Gemin5 (Gem-associated protein 5) in Mus musculus [Q8BX17] (entries 1 to 156 of 313)

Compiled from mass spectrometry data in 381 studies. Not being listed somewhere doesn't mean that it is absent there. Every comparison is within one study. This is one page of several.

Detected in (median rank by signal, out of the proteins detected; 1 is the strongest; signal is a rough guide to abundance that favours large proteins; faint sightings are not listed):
BMA3.1A7 cells	rank 170 of 5500 (1 study)
primary neurons	rank 230 of 9200 (1 study)
B16-F10 cells	rank 220 of 7400 (1 study)
cortical thymic epithelial cells	rank 170 of 2900 (1 study)
J774A.1 cells	rank 260 of 5900 (1 study)
posterior presomitic mesoderm	rank 300 of 7400 (1 study)
NSC-34 cells	rank 340 of 6300 (1 study)
cancer-associated fibroblasts	rank 320 of 5500 (1 study)
ML-1 cells	rank 360 of 7000 (1 study)
embryo	rank 380 of 5400 (2 studies, 190 to 560)
MH22a cells	rank 430 of 6300 (1 study)
gastruloids	rank 380 of 5000 (1 study)
N9 microglia	rank 460 of 6300 (1 study)
embryo head	rank 530 of 7400 (1 study)
Th17 cells	rank 550 of 6000 (1 study)
LLC cells	rank 520 of 5500 (1 study)
spermatocytes	rank 600 of 7000 (1 study)
lymph node T cells	rank 640 of 7000 (1 study)
B16 cells	rank 580 of 5600 (1 study)
activated CD4+ T cells	rank 590 of 4600 (2 studies, 570 to 610)
anterior presomitic mesoderm	rank 780 of 7500 (1 study)
blood progenitor cells	rank 830 of 8300 (1 study)
mIMCD-3 cells	rank 660 of 5100 (2 studies, 320 to 1000)
head	rank 720 of 5800 (1 study)
Th2 cells	rank 830 of 7200 (2 studies, 750 to 900)
spermatogonia	rank 750 of 5900 (2 studies, 730 to 780)
retinal progenitor cells	rank 700 of 4700 (1 study)
somites	rank 880 of 7500 (1 study)
small intestine epithelium	rank 700 of 4200 (2 studies, 650 to 740)
late 2-cell embryo	rank 800 of 5200 (2 studies, 83 to 1500)
Pfa1 cells	rank 710 of 4100 (1 study)
muscle satellite cells	rank 640 of 2700 (1 study)
CGR8 cells	rank 960 of 6000 (1 study)
blastocyst	rank 820 of 4300 (4 studies, 460 to 2100)
cortical astrocytes	rank 1000 of 6500 (1 study)
late 1-cell embryo	rank 930 of 5200 (2 studies, 160 to 1700)
E0771 cells	rank 1000 of 6000 (1 study)
LM3 cells	rank 1000 of 5800 (1 study)
immortalized bone marrow-derived macrophages	rank 980 of 5100 (3 studies, 110 to 1600)
embryonic stem cells	rank 980 of 5000 (25 studies, middle half 610 to 1500)
activated B cells	rank 1300 of 7800 (2 studies, 1100 to 1400)
oocytes	rank 900 of 3900 (2 studies, 8 to 1800)
preCFU-E bone marrow progenitors	rank 960 of 4400 (1 study)
leukemia stem cells	rank 1100 of 6100 (2 studies, 600 to 1700)
cytotoxic T cells	rank 1200 of 6600 (5 studies, 530 to 1500)
Ba/F3 cells	rank 1000 of 4900 (3 studies, 820 to 1300)
BV-2 cells	rank 1200 of 6200 (3 studies, 1100 to 2600)
thymus	rank 1400 of 7800 (3 studies, 470 to 2900)
embryonic fibroblasts	rank 1200 of 6400 (21 studies, middle half 940 to 1900)
neocortex	rank 1100 of 5100 (1 study)
neural progenitor cells	rank 1100 of 4600 (2 studies, 910 to 1200)
Neuro-2a cells	rank 1100 of 5200 (2 studies, 1100 to 1200)
calvaria	rank 1100 of 4600 (1 study)
bone marrow pro/pre-B cells	rank 1000 of 4200 (1 study)
CLU177 cells	rank 1000 of 4100 (1 study)
MII oocytes	rank 1000 of 4200 (2 studies, 310 to 1800)
colon epithelial cells	rank 1300 of 6800 (3 studies, 1200 to 3600)
lung adenocarcinoma cells	rank 1200 of 5500 (1 study)
MEF cells	rank 1300 of 5100 (1 study)
morula	rank 720 of 1600 (3 studies, 620 to 1000)
CD8+ T cells	rank 1500 of 6600 (13 studies, middle half 720 to 1800)
round spermatids	rank 1500 of 6100 (2 studies, 1300 to 1700)
lung fibroblasts	rank 1700 of 7100 (1 study)
spinal cord neural stem cells	rank 1500 of 5400 (1 study)
lineage-negative bone marrow cells	rank 1300 of 4000 (1 study)
preMegE bone marrow progenitors	rank 1300 of 4200 (1 study)
B cells	rank 1700 of 6800 (2 studies, 500 to 2800)
cortical GFP-negative cells	rank 1300 of 3900 (2 studies, 880 to 1700)
Pfa1 embryonic fibroblasts	rank 900 of 1900 (1 study)
IMG microglial cells	rank 1800 of 7700 (2 studies, 1800 to 1900)
pluripotent stem cells	rank 1800 of 7000 (1 study)
dorsal root ganglion	rank 2000 of 8800 (2 studies, 1800 to 2200)
KPK cells	rank 1300 of 3700 (1 study)
immortalized macrophages	rank 1500 of 4900 (1 study)
fibroblasts	rank 1700 of 6400 (2 studies, 1600 to 1800)
T cells	rank 1800 of 6800 (2 studies, 1500 to 2100)
T-cell blasts	rank 1400 of 4100 (1 study)
activated splenocytes	rank 1600 of 5000 (1 study)
MutuDC cells	rank 1800 of 6400 (1 study)
testis	rank 1800 of 6600 (6 studies, 550 to 3100)
bone marrow-derived macrophages	rank 1800 of 6300 (6 studies, 400 to 4400)
MIN6 cells	rank 2100 of 8300 (1 study)
naive CD8+ T cells	rank 1600 of 4700 (2 studies, 490 to 2700)
pre-B cells	rank 1300 of 3100 (1 study)
intestinal epithelial cells	rank 2000 of 7300 (1 study)
tenocytes	rank 1900 of 6200 (1 study)
hippocampal neurons	rank 2100 of 7300 (2 studies, 1100 to 3000)
CD4+ T cells	rank 2000 of 7100 (7 studies, 740 to 3800)
iKras PDAC cells	rank 1700 of 5100 (1 study)
reticulocytes	rank 1100 of 2000 (1 study)
spinal cord macrophages	rank 2200 of 8400 (1 study)
AML cells	rank 1900 of 5600 (1 study)
kidney medullary cells	rank 1600 of 4200 (1 study)
small cell lung cancer cells	rank 1900 of 5700 (1 study)
muscle stem cells	rank 2100 of 6900 (1 study)
forebrain excitatory neurons	rank 1800 of 4700 (1 study)
bEnd.3 cells	rank 1900 of 5300 (2 studies, 1400 to 2400)
pancreatic cancer organoids	rank 1900 of 5100 (1 study)
KP-1 cells	rank 1600 of 3600 (1 study)
striatum	rank 2300 of 7800 (3 studies, 2100 to 5200)
tail tendon	rank 1300 of 2300 (1 study)
Hoxb8-derived macrophages	rank 1800 of 4300 (1 study)
colon (Mus musculus with Citrobacter rodentium)	rank 1900 of 4700 (1 study)
cortical neurons	rank 2100 of 5500 (5 studies, 570 to 3300)
neuroblastoma tumor	rank 2600 of 8200 (2 studies, 1900 to 3300)
cortical neurons (Mus musculus with West Nile virus)	rank 2000 of 4800 (1 study)
glomeruli	rank 2900 of 9700 (1 study)
Hepa 1-6 cells	rank 2600 of 7800 (1 study)
primary myoblasts	rank 2100 of 5000 (2 studies, 2000 to 2200)
bone marrow inflammatory monocytes	rank 2500 of 6700 (1 study)
NCU10K cells	rank 1800 of 3600 (1 study)
NIH-3T3 cells	rank 2200 of 5300 (6 studies, 460 to 2700)
RAW264.7 cells (Mus musculus with Streptococcus suis)	rank 1600 of 2800 (1 study)
AML12 cells	rank 2000 of 4100 (3 studies, 1700 to 2400)
spleen B cells	rank 2400 of 5900 (2 studies)
skin fibroblasts	rank 2300 of 5400 (1 study)
naive CD4+ T cells	rank 2100 of 4200 (2 studies, 1500 to 2600)
intestinal organoids	rank 2300 of 5300 (2 studies, 2200 to 2400)
spinal cord stem cell cultures	rank 2200 of 4900 (1 study)
cortical cultures (Mus musculus with Human alphaherpesvirus 1)	rank 2100 of 4100 (1 study)
activated T cells	rank 1500 of 2300 (1 study)
inhibitory forebrain neurons	rank 2000 of 3800 (1 study)
bone marrow	rank 2600 of 6200 (3 studies, 310 to 3400)
MPC3 cells	rank 1700 of 2500 (1 study)
fetal liver HSPCs	rank 2000 of 3800 (1 study)
thalamus	rank 3100 of 8800 (1 study)
hematopoietic progenitor cells	rank 2700 of 6600 (1 study)
midbrain	rank 2400 of 5100 (1 study)
cortex	rank 2700 of 6700 (1 study)
preosteoclasts	rank 2500 of 5600 (1 study)
neural stem cells	rank 2100 of 4000 (3 studies, 1700 to 2700)
Hoxb8 progenitor cells	rank 2400 of 4800 (1 study)
induced regulatory T cells	rank 2100 of 3800 (1 study)
RAW264.7 cells	rank 2600 of 5300 (3 studies, 300 to 3100)
pancreatic cancer cells	rank 3000 of 7100 (1 study)
colon epithelium (Mus musculus with Citrobacter rodentium)	rank 2800 of 6300 (1 study)
soleus muscle	rank 2400 of 4200 (1 study)
pancreatic epithelial cells	rank 2700 of 5400 (1 study)
spleen	rank 3100 of 7000 (8 studies, middle half 2600 to 3500)
brown adipose tissue	rank 2900 of 6300 (2 studies, 2100 to 3700)
embryonic cerebral cortex	rank 2900 of 6200 (2 studies, 2700 to 3000)
podocytes	rank 3200 of 7400 (1 study)
cerebral cortex	rank 3100 of 7000 (5 studies, 2800 to 4800)
C2C12 cells	rank 3200 of 7200 (1 study)
mini-oocytes	rank 2900 of 6000 (1 study)
kidney glomerulus	rank 3500 of 8800 (1 study)
mast cells	rank 3100 of 6600 (1 study)
pancreas	rank 3200 of 7000 (3 studies, 430 to 3700)
quadriceps muscle	rank 2500 of 4000 (1 study)
lens	rank 2200 of 3200 (1 study)
ovary	rank 3200 of 6900 (2 studies, 2900 to 3600)
microglia	rank 3200 of 6600 (4 studies, 1200 to 3300)
spinal cord	rank 3300 of 6900 (1 study)
liver sinusoidal endothelial cells	rank 3200 of 6500 (1 study)
visceral adipose tissue	rank 3700 of 8700 (1 study)
paw skin	rank 3300 of 6900 (2 studies, 2300 to 4300)